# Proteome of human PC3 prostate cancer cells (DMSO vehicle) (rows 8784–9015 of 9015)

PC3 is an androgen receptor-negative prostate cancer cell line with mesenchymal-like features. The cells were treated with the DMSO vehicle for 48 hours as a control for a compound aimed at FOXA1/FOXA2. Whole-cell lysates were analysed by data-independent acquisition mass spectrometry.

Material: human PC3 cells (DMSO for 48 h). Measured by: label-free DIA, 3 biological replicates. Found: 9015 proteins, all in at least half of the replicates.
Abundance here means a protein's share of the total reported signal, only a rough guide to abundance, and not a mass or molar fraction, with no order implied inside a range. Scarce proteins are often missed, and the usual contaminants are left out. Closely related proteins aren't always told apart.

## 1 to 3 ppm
• Protein ABHD15 (ABHD15)
• Acyl-CoA-binding domain-containing protein 4 (ACBD4)
• Angiotensin-converting enzyme (ACE)
• Activin receptor type-1B (ACVR1B)
• Activin receptor type-2A (ACVR2A)
• tRNA-specific adenosine deaminase 2 (ADAT2)
• Mineralization regulator ANKH (ANKH)
• Amphiregulin (AREG)
• Rho GTPase-activating protein 8 (ARHGAP8)
• Rho guanine nucleotide exchange factor 10-like protein (ARHGEF10L)
• ADP-ribosylation factor-like protein 4C (ARL4C)
• Arylsulfatase J (ARSJ)
• Beta-secretase 1 (BACE1)
• Carbonic anhydrase-related protein (CA8)
• Caspase recruitment domain-containing protein 8 (CARD8)
• Core-binding factor subunit beta (CBFB)
• Coiled-coil domain-containing protein 126 (CCDC126)
• Coiled-coil domain-containing protein 149 (CCDC149)
• Centrosomal protein of 68 kDa (CEP68)
• Carboxypeptidase N catalytic chain (CPN1)
• Copine-7 (CPNE7)
• Protein cramped-like (CRAMP1)
• Cysteine-rich secretory protein LCCL domain-containing 1 (CRISPLD1)
• D-ribitol-5-phosphate cytidylyltransferase (CRPPA)
• Cryptochrome-2 (CRY2)
• Cardiotrophin-1 (CTF1)
• Plasma membrane ascorbate-dependent reductase CYBRD1 (CYBRD1)
• CYFIP-related Rac1 interactor A (CYRIA)
• Cytohesin-3 (CYTH3)
• Discoidin, CUB and LCCL domain-containing protein 1 (DCBLD1)
• DNA cross-link repair 1A protein (DCLRE1A)
• Disrupted in schizophrenia 1 protein (DISC1)
• Homeobox protein DLX-6 (DLX6)
• Transcription factor E2F7 (E2F7)
• Very long chain fatty acid elongase 2 (ELOVL2)
• Ewing's tumor-associated antigen 1 (ETAA1)
• ETS translocation variant 1 (ETV1)
• Ena/VASP-like protein (EVL)
• Proteinase-activated receptor 2 (F2RL1)
• Protein FAM50B (FAM50B)
• Protein FAM53B (FAM53B)
• Frizzled-4 (FZD4)
• General transcription factor IIH subunit 2-like protein (GTF2H2C)
• HUWE1-associated protein modifying stress responses 1 (HAPSTR1)
• Homeodomain-interacting protein kinase 2 (HIPK2)
• Hepatocyte nuclear factor 1-beta (HNF1B)
• Protein inturned (INTU)
• BTB/POZ domain-containing protein KCTD7 (KCTD7)
• Kelch-like protein 29 (KLHL29)
• Purine nucleoside phosphorylase LACC1 (LACC1)
• Leucine-rich repeat-containing G-protein coupled receptor 5 (LGR5)
• LHFPL tetraspan subfamily member 6 protein (LHFPL6)
• Low-density lipoprotein receptor-related protein 11 (LRP11)
• Leucine-rich repeat-containing protein 58 (LRRC58)
• Mitogen-activated protein kinase kinase kinase 9 (MAP3K9)
• Colorectal mutant cancer protein (MCC)
• Uncharacterized protein MISP3 (MISP3)
• M-phase-specific PLK1-interacting protein (MPLKIP)
• Myeloid-associated differentiation marker (MYADM)
• Inactive N-acetylated-alpha-linked acidic dipeptidase-like protein 2 (NAALADL2)
• NACHT, LRR and PYD domains-containing protein 10 (NLRP10)
• Neural proliferation differentiation and control protein 1 (NPDC1)
• Protein orai-2 (ORAI2)
• Oxidative stress-induced growth inhibitor 1 (OSGIN1)
• Phosphoprotein associated with glycosphingolipid-enriched microdomains 1 (PAG1)
• Polycomb group RING finger protein 3 (PCGF3)
• ProSAAS (PCSK1N)
• [Pyruvate dehydrogenase [acetyl-transferring]]-phosphatase 2, mitochondrial (PDP2)
• PHD finger protein 20 (PHF20)
• Phosphatidylinositol N-acetylglucosaminyltransferase subunit P (PIGP)
• Phospholipid phosphatase-related protein type 2 (PLPPR2)
• Putative postmeiotic segregation increased 2-like protein 11 (PMS2P11)
• Protein POF1B (POF1B)
• DNA polymerase eta (POLH)
• DNA polymerase lambda (POLL)
• DNA polymerase theta (POLQ)
• Protein-serine O-palmitoleoyltransferase porcupine (PORCN)
• Protein arginine N-methyltransferase 2 (PRMT2)
• Prostaglandin G/H synthase 2 (PTGS2)
• DNA repair protein RAD51 homolog 2 (RAD51B)
• Retroelement silencing factor 1 (RESF1)
• RILP-like protein 2 (RILPL2)
• RWD domain-containing protein 2A (RWDD2A)
• Syndecan-4 (SDC4)
• Syntenin-2 (SDCBP2)
• Semaphorin-4D (SEMA4D)
• SH2 domain-containing protein 2A (SH2D2A)
• SH2 domain-containing protein 3A (SH2D3A)
• Solute carrier family 25 member 43 (SLC25A43)
• Proton myo-inositol cotransporter (SLC2A13)
• snRNA-activating protein complex subunit 3 (SNAPC3)
• Transcription factor SOX-13 (SOX13)
• Speriolin-like protein (SPATC1L)
• Testican-1 (SPOCK1)
• Polyprenal reductase (SRD5A3)
• Alpha-N-acetyl-neuraminyl-2,3-beta-galactosyl-1,3-N-acetyl-galactosaminide alpha-2,6-sialyltransferase (ST6GALNAC4)
• Rho GTPase-activating protein SYDE2 (SYDE2)
• Syncoilin (SYNC)
• T-box transcription factor TBX2 (TBX2)
• Protransforming growth factor alpha (TGFA)
• Thrombospondin type-1 domain-containing protein 4 (THSD4)
• Transmembrane protein 163 (TMEM163)
• Transmembrane protein 181 (TMEM181)
• Trimeric intracellular cation channel type B (TMEM38B)
• TOG array regulator of axonemal microtubules protein 1 (TOGARAM1)
• E3 ubiquitin-protein ligase TRIM23 (TRIM23)
• E3 ubiquitin-protein ligase TRIM35 (TRIM35)
• Tetratricopeptide repeat protein 39B (TTC39B)
• Tetratricopeptide repeat protein 9A (TTC9)
• Ubiquitin carboxyl-terminal hydrolase 45 (USP45)
• WD repeat-containing protein 17 (WDR17)
• DNA repair protein complementing XP-A cells (XPA)
• Carbohydrate deacetylase (YDJC)
• Zinc finger and BTB domain-containing protein 25 (ZBTB25)
• Zinc finger CCCH domain-containing protein 10 (ZC3H10)
• Zinc finger CCHC domain-containing protein 7 (ZCCHC7)
• Zinc finger protein 90 homolog (ZFP90)
• Zinc finger matrin-type protein 3 (ZMAT3)
• Zinc finger protein 136 (ZNF136)
• Zinc finger protein 20 (ZNF20)
• Zinc finger protein 267 (ZNF267)
• Zinc finger protein 304 (ZNF304)
• Zinc finger protein 354A (ZNF354A)
• Zinc finger protein 358 (ZNF358)
• Zinc finger protein 367 (ZNF367)
• Zinc finger protein 408 (ZNF408)
• Zinc finger protein 513 (ZNF513)
• Zinc finger protein 525 (ZNF525)
• Zinc finger protein 600 (ZNF600)
• Zinc finger protein 611 (ZNF611)
• Zinc finger protein 653 (ZNF653)
• Zinc finger protein 692 (ZNF692)
• Zinc finger protein 711 (ZNF711)
• Zinc finger protein 765 (ZNF765)
• Zinc-regulated GTPase metalloprotein activator 1F (ZNG1F)

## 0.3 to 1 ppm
• Peroxisomal acyl-coenzyme A oxidase 3 (ACOX3)
• Acid phosphatase type 7 (ACP7)
• Gamma-adducin (ADD3)
• Acid-sensing ion channel 1 (ASIC1)
• Asporin (ASPN)
• ATM interactor (ATMIN)
• Calcium-transporting ATPase type 2C member 2 (ATP2C2)
• Renal cancer differentiation gene 1 protein (C4orf46)
• Myeloid cell surface antigen CD33 (CD33)
• Centrosomal protein of 72 kDa (CEP72)
• Ceramide kinase (CERK)
• CAP-Gly domain-containing linker protein 4 (CLIP4)
• Procollagen galactosyltransferase 2 (COLGALT2)
• Cysteine-rich and transmembrane domain-containing protein 1 (CYSTM1)
• Diacylglycerol lipase-alpha (DAGLA)
• Divergent protein kinase domain 1A (DIPK1A)
• Zinc finger protein neuro-d4 (DPF1)
• Dual specificity protein phosphatase 5 (DUSP5)
• Transcription factor E2F2 (E2F2)
• Fanconi anemia group C protein (FANCC)
• F-box only protein 27 (FBXO27)
• Flavin-containing monooxygenase 5 (FMO5)
• Forkhead box protein N3 (FOXN3)
• Trans-acting T-cell-specific transcription factor GATA-3 (GATA3)
• Beta-galactosidase-1-like protein 2 (GLB1L2)
• General transcription factor II-I repeat domain-containing protein 2B (GTF2IRD2B/GTF2IRD2)
• Putative histone H2B type 2-C (H2BC20P/H2BC19P)
• Hydroxyacylglutathione hydrolase-like protein (HAGHL)
• Josephin-1 (JOSD1)
• Protein hinderin (KIAA1328)
• Kinesin-like protein KIF24 (KIF24)
• Kelch-like protein 23 (KLHL23)
• N-lysine methyltransferase KMT5A (KMT5A)
• KRAB domain-containing protein 4 (KRBOX4)
• Lysosome-associated membrane glycoprotein 3 (LAMP3)
• LIM and senescent cell antigen-like-containing domain protein 2 (LIMS2)
• U6 snRNA-associated Sm-like protein LSm7 (LSM7)
• Ly6/PLAUR domain-containing protein 3 (LYPD3)
• Tyrosine-protein kinase Mer (MERTK)
• Probable ubiquitin carboxyl-terminal hydrolase MINDY-4 (MINDY4)
• Transcription termination factor 2, mitochondrial (MTERF2)
• Matrix-remodeling-associated protein 7 (MXRA7)
• Myb-related protein A (MYBL1)
• Myoneurin (MYNN)
• Myocardial zonula adherens protein (MYZAP)
• N-acetylaspartate synthetase (NAT8L)
• E3 ubiquitin-protein ligase NHLRC1 (NHLRC1)
• Nicotinamide/nicotinic acid mononucleotide adenylyltransferase 2 (NMNAT2)
• BOS complex subunit NOMO1 (NOMO1)
• Ornithine decarboxylase antizyme 2 (OAZ2)
• Serine/threonine-protein kinase PAK 3 (PAK3)
• Period circadian protein homolog 2 (PER2)
• Polyhomeotic-like protein 1 (PHC1)
• Paraneoplastic antigen Ma3 (PNMA3)
• Ras-related protein Rab-19 (RAB19)
• Rap1 GTPase-activating protein 1 (RAP1GAP)
• Reversion-inducing cysteine-rich protein with Kazal motifs (RECK)
• RELT-like protein 1 (RELL1)
• DNA repair protein REV1 (REV1)
• Semaphorin-3B (SEMA3B)
• Solute carrier family 41 member 2 (SLC41A2)
• SMC5-SMC6 complex localization factor protein 1 (SLF1)
• SLIT and NTRK-like protein 5 (SLITRK5)
• Alpha-synuclein (SNCA)
• U11/U12 small nuclear ribonucleoprotein 25 kDa protein (SNRNP25)
• Transcription factor Sp6 (SP6)
• Serine/arginine-rich splicing factor 8 (SRSF8)
• Syntaxin-11 (STX11)
• Transcription initiation factor TFIID subunit 4B (TAF4B)
• Methylcytosine dioxygenase TET2 (TET2)
• dTDP-D-glucose 4,6-dehydratase (TGDS)
• THAP domain-containing protein 10 (THAP10)
• Tight junction protein ZO-3 (TJP3)
• TLC domain-containing protein 1 (TLCD1)
• Transmembrane protein 44 (TMEM44)
• Transmembrane protease serine 2 (TMPRSS2)
• Poly [ADP-ribose] polymerase tankyrase-2 (TNKS2)
• Ubiquitin-associated protein 2-like (UBAP2L)
• WASH complex subunit 2C (WASHC2C)
• Zinc finger and BTB domain-containing protein 24 (ZBTB24)
• Endoribonuclease ZC3H12A (ZC3H12A)
• Palmitoyltransferase ZDHHC16 (ZDHHC16)
• Zinc finger protein ZFAT (ZFAT)
• Zinc finger protein 30 homolog (ZFP30)
• Zinc finger protein 121 (ZNF121)
• Zinc finger protein 124 (ZNF124)
• Zinc finger protein 227 (ZNF227)
• Zinc finger protein 234 (ZNF234)
• Zinc finger protein 276 (ZNF276)
• Zinc finger protein 468 (ZNF468)
• Zinc finger protein 664 (ZNF664)
• Zinc finger protein 836 (ZNF836)
• Zinc finger and SCAN domain-containing protein 5A (ZSCAN5A)
• Zinc finger SWIM domain-containing protein 6 (ZSWIM6)

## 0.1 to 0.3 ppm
• Hippocampus abundant transcript-like protein 1 (MFSD14B)
• SOSS complex subunit B2 (NABP1)
• Tumor necrosis factor receptor superfamily member 19 (TNFRSF19)